== Anapc13 (Anaphase-promoting complex subunit 13) in Mus musculus ==

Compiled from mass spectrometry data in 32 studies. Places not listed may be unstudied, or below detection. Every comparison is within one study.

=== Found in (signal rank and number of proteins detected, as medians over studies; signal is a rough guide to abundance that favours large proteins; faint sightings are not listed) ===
* pluripotent stem cells [rank 2600 of 7000 (1 study)]
* lung [rank 3200 of 8800 (2 studies, 3100 to 3300)]
* intestine [rank 3300 of 7800 (2 studies, 1600 to 5000)]
* ovary [rank 3500 of 7900 (1 study)]
* embryo head [rank 3600 of 7400 (1 study)]
* skin fibroblasts [rank 3100 of 5400 (1 study)]
* heart [rank 3300 of 6000 (2 studies, 2900 to 3600)]
* embryonic fibroblasts [rank 3600 of 7100 (2 studies, 2100 to 5000)]
* peritoneal macrophages [rank 3500 of 6800 (1 study)]
* embryonic stem cells [rank 3000 of 4900 (4 studies, 810 to 3900)]
* stomach [rank 3900 of 7700 (2 studies, 3300 to 4500)]
* large intestine [rank 3800 of 7300 (1 study)]
* mast cells [rank 3800 of 6600 (1 study)]
* liver [rank 3800 of 6700 (8 studies, middle half 2900 to 5000)]
* gonadal adipose tissue [rank 3800 of 6400 (1 study)]
* CD8+ T cells [rank 4200 of 7900 (1 study)]
* spermatogonia [rank 4100 of 7300 (1 study)]
* subcutaneous white adipose tissue [rank 3800 of 6100 (1 study)]
* hematopoietic progenitor cells [rank 4000 of 6600 (1 study)]
* colon [rank 5000 of 8800 (1 study)]
* brain [rank 5000 of 7600 (4 studies, 2500 to 5600)]
* spleen [rank 5200 of 8300 (3 studies, 3800 to 5300)]
* glomeruli [rank 6300 of 9700 (1 study)]

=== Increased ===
* kidney of mice with hepatocyte-specific Uox deletion and control mice | liver-specific Uox knockout vs control | 1.6x (n=6)
* cultured primary mouse mast cells | IL-4 vs untreated | 1.7x (n=4)
* oocytes isolated from mouse ovaries | postnatal day 5 vs day 2 | 4x (n=6)
* oocytes isolated from mouse ovaries | postnatal day 15 vs day 10 | 2x (n=6)

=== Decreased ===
* brain of C57BL/6J mice | 4 weeks vs 1 week of age | 1.6x (n=9)
* liver of C57BL/6J mice | 4 weeks vs 1 week of age | 1.9x (n=10)
* primary hepatocytes isolated from liver of adult male C57BL/6NTac mice and 2D-cultured vs liver of adult male C57BL/6NTac mice | 24 h 2D culture of primary hepatocytes vs whole liver | 2.2x (n=8)